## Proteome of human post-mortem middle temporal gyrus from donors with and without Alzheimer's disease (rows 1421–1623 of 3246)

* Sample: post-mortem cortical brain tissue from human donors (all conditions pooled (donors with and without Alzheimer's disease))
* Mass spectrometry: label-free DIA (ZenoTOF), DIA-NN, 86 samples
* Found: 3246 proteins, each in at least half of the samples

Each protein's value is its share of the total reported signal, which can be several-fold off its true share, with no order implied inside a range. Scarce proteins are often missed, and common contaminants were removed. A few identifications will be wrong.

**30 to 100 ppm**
symbol	protein id	protein
ACADSB	P45954	Short/branched chain specific acyl-CoA dehydrogenase, mitochondrial
ACAT2	Q9BWD1	Acetyl-CoA acetyltransferase, cytosolic
ACO1	P21399	Cytoplasmic aconitate hydratase
ACSBG1	Q96GR2	Long-chain-fatty-acid--CoA ligase ACSBG1
ADAM22	Q9P0K1	Disintegrin and metalloproteinase domain-containing protein 22
AGRN	O00468	Agrin
AHCY	P23526	Adenosylhomocysteinase
AMER2	Q8N7J2	APC membrane recruitment protein 2
ANKS1B	Q7Z6G8	Ankyrin repeat and sterile alpha motif domain-containing protein 1B
ANP32A	P39687	Acidic leucine-rich nuclear phosphoprotein 32 family member A
ANXA3	P12429	Annexin A3
AP3B1	O00203	AP-3 complex subunit beta-1
APPL1	Q9UKG1	DCC-interacting protein 13-alpha
ARCN1	P48444	Coatomer subunit delta
ARHGAP23	Q9P227	Rho GTPase-activating protein 23
ARL15	Q9NXU5	ADP-ribosylation factor-like protein 15
ARL8A	Q96BM9	ADP-ribosylation factor-like protein 8A
ATG3	Q9NT62	Ubiquitin-like-conjugating enzyme ATG3
ATG7	O95352	Ubiquitin-like modifier-activating enzyme ATG7
ATP6AP1	Q15904	V-type proton ATPase subunit S1
ATP8A1	Q9Y2Q0	Phospholipid-transporting ATPase IA
ATXN2L	Q8WWM7	Ataxin-2-like protein
AVL9	Q8NBF6	Late secretory pathway protein AVL9 homolog
BBOX1	O75936	Gamma-butyrobetaine dioxygenase
BCLAF1	Q9NYF8	Bcl-2-associated transcription factor 1
BRAF	P15056	Serine/threonine-protein kinase B-raf
C1QA	P02745	Complement C1q subcomponent subunit A
C1QC	P02747	Complement C1q subcomponent subunit C
CACYBP	Q9HB71	Calcyclin-binding protein
CALU	O43852	Calumenin
CAMK4	Q16566	Calcium/calmodulin-dependent protein kinase type IV
CAMKK2	Q96RR4	Calcium/calmodulin-dependent protein kinase kinase 2
CAMSAP2	Q08AD1	Calmodulin-regulated spectrin-associated protein 2
CEP170	Q5SW79	Centrosomal protein of 170 kDa
CHCHD6	Q9BRQ6	MICOS complex subunit MIC25
CHMP2A	O43633	Charged multivesicular body protein 2a
CIAO2B	Q9Y3D0	Cytosolic iron-sulfur assembly component 2B
CIAPIN1	Q6FI81	Anamorsin
CLPB	Q9H078	Mitochondrial disaggregase
CMBL	Q96DG6	Carboxymethylenebutenolidase homolog
CNTN2	Q02246	Contactin-2
COL18A1	P39060	Collagen alpha-1(XVIII) chain
COPS7A	Q9UBW8	COP9 signalosome complex subunit 7a
CSNK1D	P48730	Casein kinase I isoform delta
CTNND1	O60716	Catenin delta-1
CYB5R1	Q9UHQ9	NADH-cytochrome b5 reductase 1
CYFIP1	Q7L576	Cytoplasmic FMR1-interacting protein 1
CYTH3	O43739	Cytohesin-3
DAB2IP	Q5VWQ8	Disabled homolog 2-interacting protein
DHRS7	Q9Y394	Dehydrogenase/reductase SDR family member 7
DLG1	Q12959	Disks large homolog 1
DLGAP1	O14490	Disks large-associated protein 1
DNAJB4	Q9UDY4	DnaJ homolog subfamily B member 4
DNAJC19	Q96DA6	Mitochondrial import inner membrane translocase subunit TIM14
DNPEP	Q9ULA0	Aspartyl aminopeptidase
DOC2A	Q14183	Double C2-like domain-containing protein alpha
DTNA	Q9Y4J8	Dystrobrevin alpha
EDF1	O60869	Endothelial differentiation-related factor 1
EEF1E1	O43324	Eukaryotic translation elongation factor 1 epsilon-1
EIF3A	Q14152	Eukaryotic translation initiation factor 3 subunit A
EIF4G1	Q04637	Eukaryotic translation initiation factor 4 gamma 1
ERP44	Q9BS26	Endoplasmic reticulum resident protein 44
EXOC4	Q96A65	Exocyst complex component 4
FAHD1	Q6P587	Oxaloacetate tautomerase FAHD1, mitochondrial
FAM98B	Q52LJ0	Protein FAM98B
FDXR	P22570	NADPH:adrenodoxin oxidoreductase, mitochondrial
FIBP	O43427	Acidic fibroblast growth factor intracellular-binding protein
GATD1	Q8NB37	Glutamine amidotransferase-like class 1 domain-containing protein 1
GIPC1	O14908	PDZ domain-containing protein GIPC1
GLOD4	Q9HC38	Glyoxalase domain-containing protein 4
GLRX5	Q86SX6	Glutaredoxin-related protein 5, mitochondrial
GLTP	Q9NZD2	Glycolipid transfer protein
GNB4	Q9HAV0	Guanine nucleotide-binding protein subunit beta-4
GNG10	P50151	Guanine nucleotide-binding protein G(I)/G(S)/G(O) subunit gamma-10
GSTK1	Q9Y2Q3	Glutathione S-transferase kappa 1
GSTT1	P30711	Glutathione S-transferase theta-1
GUCY1B1	Q02153	Guanylate cyclase soluble subunit beta-1
GYG1	P46976	Glycogenin-1
H1-5	P16401	Histone H1.5
HIBCH	Q6NVY1	3-hydroxyisobutyryl-CoA hydrolase, mitochondrial
HTRA2	O43464	Serine protease HTRA2, mitochondrial
IGHA1	P01876	Immunoglobulin heavy constant alpha 1
IL16	Q14005	Pro-interleukin-16
INF2	Q27J81	Inverted formin-2
IPO5	O00410	Importin-5
ISCU	Q9H1K1	Iron-sulfur cluster assembly enzyme ISCU
ISOC1	Q96CN7	Isochorismatase domain-containing protein 1
ITPKA	P23677	Inositol-trisphosphate 3-kinase A
ITSN1	Q15811	Intersectin-1
JAM3	Q9BX67	Junctional adhesion molecule C
KIF3A	Q9Y496	Kinesin-like protein KIF3A
KIFBP	Q96EK5	KIF-binding protein
KLC2	Q9H0B6	Kinesin light chain 2
LGI3	Q8N145	Leucine-rich repeat LGI family member 3
LLGL1	Q15334	Lethal(2) giant larvae protein homolog 1
LRRC57	Q8N9N7	Leucine-rich repeat-containing protein 57
LY6H	O94772	Lymphocyte antigen 6H
LYPLAL1	Q5VWZ2	Lysophospholipase-like protein 1
LZTFL1	Q9NQ48	Leucine zipper transcription factor-like protein 1
MADD	Q8WXG6	MAP kinase-activating death domain protein
MAP6D1	Q9H9H5	MAP6 domain-containing protein 1
MAPK8IP3	Q9UPT6	C-Jun-amino-terminal kinase-interacting protein 3
MARS1	P56192	Methionine--tRNA ligase, cytoplasmic
MCTS1	Q9ULC4	Malignant T-cell-amplified sequence 1
MRPL12	P52815	Large ribosomal subunit protein bL12m
MTCL3	Q5TF21	Microtubule cross-linking factor 3
MTX2	O75431	Metaxin-2
NCEH1	Q6PIU2	Neutral cholesterol ester hydrolase 1
NCK2	O43639	Cytoplasmic protein NCK2
NDUFAF2	Q8N183	NADH dehydrogenase [ubiquinone] 1 alpha subcomplex assembly factor 2
NIF3L1	Q9GZT8	NIF3-like protein 1
NIPSNAP3B	Q9BS92	Protein NipSnap homolog 3B
NMRAL1	Q9HBL8	NmrA-like family domain-containing protein 1
NRXN1	Q9ULB1	Neurexin-1
NRXN3	Q9Y4C0	Neurexin-3
NT5DC3	Q86UY8	5'-nucleotidase domain-containing protein 3
NUDT21	O43809	Cleavage and polyadenylation specificity factor subunit 5
NUMBL	Q9Y6R0	Numb-like protein
OGT	O15294	UDP-N-acetylglucosamine--peptide N-acetylglucosaminyltransferase 110 kDa subunit
OPTN	Q96CV9	Optineurin
PAICS	P22234	Bifunctional phosphoribosylaminoimidazole carboxylase/phosphoribosylaminoimidazole succinocarboxamide synthetase
PARP1	P09874	Poly [ADP-ribose] polymerase 1
PCDH1	Q08174	Protocadherin-1
PDE1B	Q01064	Dual specificity calcium/calmodulin-dependent 3',5'-cyclic nucleotide phosphodiesterase 1B
PDLIM5	Q96HC4	PDZ and LIM domain protein 5
PDP1	Q9P0J1	[Pyruvate dehydrogenase [acetyl-transferring]]-phosphatase 1, mitochondrial
PFDN6	O15212	Prefoldin subunit 6
PFKFB2	O60825	6-phosphofructo-2-kinase/fructose-2,6-bisphosphatase 2
PHACTR1	Q9C0D0	Phosphatase and actin regulator 1
PLCG1	P19174	1-phosphatidylinositol 4,5-bisphosphate phosphodiesterase gamma-1
PLD3	Q8IV08	5'-3' exonuclease PLD3
POTEKP	Q9BYX7	Putative beta-actin-like protein 3
PPA1	Q15181	Inorganic pyrophosphatase
PPID	Q08752	Peptidyl-prolyl cis-trans isomerase D
PPIF	P30405	Peptidyl-prolyl cis-trans isomerase F, mitochondrial
PPP1CA	P62136	Serine/threonine-protein phosphatase PP1-alpha catalytic subunit
PPP6R2	O75170	Serine/threonine-protein phosphatase 6 regulatory subunit 2
PRKRA	O75569	Interferon-inducible double-stranded RNA-dependent protein kinase activator A
PRPF19	Q9UMS4	Pre-mRNA-processing factor 19
PSIP1	O75475	PC4 and SFRS1-interacting protein
PSMC4	P43686	26S proteasome regulatory subunit 6B
PSMD13	Q9UNM6	26S proteasome non-ATPase regulatory subunit 13
PSMD6	Q15008	26S proteasome non-ATPase regulatory subunit 6
PTGR1	Q14914	Prostaglandin reductase 1
PTMS	P20962	Parathymosin
PTPN23	Q9H3S7	Tyrosine-protein phosphatase non-receptor type 23
PTRHD1	Q6GMV3	Putative peptidyl-tRNA hydrolase PTRHD1
PYGL	P06737	Glycogen phosphorylase, liver form
RAB22A	Q9UL26	Ras-related protein Rab-22A
RAB23	Q9ULC3	Ras-related protein Rab-23
RAB35	Q15286	Ras-related protein Rab-35
RABEP1	Q15276	Rab GTPase-binding effector protein 1
RABIF	P47224	Guanine nucleotide exchange factor MSS4
RAP2B	P61225	Ras-related protein Rap-2b
RBBP4	Q09028	Histone-binding protein RBBP4
RELCH	Q9P260	RAB11-binding protein RELCH
RHOG	P84095	Rho-related GTP-binding protein RhoG
RHOT1	Q8IXI2	Mitochondrial Rho GTPase 1
RMDN2	Q96LZ7	Regulator of microtubule dynamics protein 2
RPL19	P84098	Large ribosomal subunit protein eL19
RPL29	P47914	Large ribosomal subunit protein eL29
RPS27	P42677	Small ribosomal subunit protein eS27
RPS5	P46782	Small ribosomal subunit protein uS7
RPS6KA2	Q15349	Ribosomal protein S6 kinase alpha-2
RSU1	Q15404	Ras suppressor protein 1
S100A4	P26447	Protein S100-A4
SCAI	Q8N9R8	Protein SCAI
SCAMP5	Q8TAC9	Secretory carrier-associated membrane protein 5
SCN2B	O60939	Sodium channel regulatory subunit beta-2
SEC23A	Q15436	Protein transport protein Sec23A
SEC24C	P53992	Protein transport protein Sec24C
SERPING1	P05155	Plasma protease C1 inhibitor
SF3B3	Q15393	Splicing factor 3B subunit 3
SGTA	O43765	Small glutamine-rich tetratricopeptide repeat-containing protein alpha
SH3GLB1	Q9Y371	Endophilin-B1
SIRT5	Q9NXA8	NAD-dependent protein deacylase sirtuin-5, mitochondrial
SLK	Q9H2G2	STE20-like serine/threonine-protein kinase
SNPH	O15079	Syntaphilin
SNRPD1	P62314	Small nuclear ribonucleoprotein Sm D1
SNRPD2	P62316	Small nuclear ribonucleoprotein Sm D2
SNX1	Q13596	Sorting nexin-1
SNX30	Q5VWJ9	Sorting nexin-30
SNX5	Q9Y5X3	Sorting nexin-5
SRGAP3	O43295	SLIT-ROBO Rho GTPase-activating protein 3
STAT1	P42224	Signal transducer and activator of transcription 1-alpha/beta
STX12	Q86Y82	Syntaxin-12
TARDBP	Q13148	TAR DNA-binding protein 43
TGM2	P21980	Protein-glutamine gamma-glutamyltransferase 2
TIMM8A	O60220	Mitochondrial import inner membrane translocase subunit Tim8 A
TTYH1	Q9H313	Protein tweety homolog 1
UBA3	Q8TBC4	NEDD8-activating enzyme E1 catalytic subunit
UBAP2L	Q14157	Ubiquitin-associated protein 2-like
UBE2O	Q9C0C9	(E3-independent) E2 ubiquitin-conjugating enzyme
UBL4A	P11441	Ubiquitin-like protein 4A
UBQLN2	Q9UHD9	Ubiquilin-2
UQCC2	Q9BRT2	Ubiquinol-cytochrome c reductase complex assembly factor 2
UQCR10	Q9UDW1	Cytochrome b-c1 complex subunit 9
VPS45	Q9NRW7	Vacuolar protein sorting-associated protein 45
WDR13	Q9H1Z4	WD repeat-containing protein 13
WDR26	Q9H7D7	WD repeat-containing protein 26
WDR44	Q5JSH3	WD repeat-containing protein 44
WDR47	O94967	WD repeat-containing protein 47
WDR7	Q9Y4E6	WD repeat-containing protein 7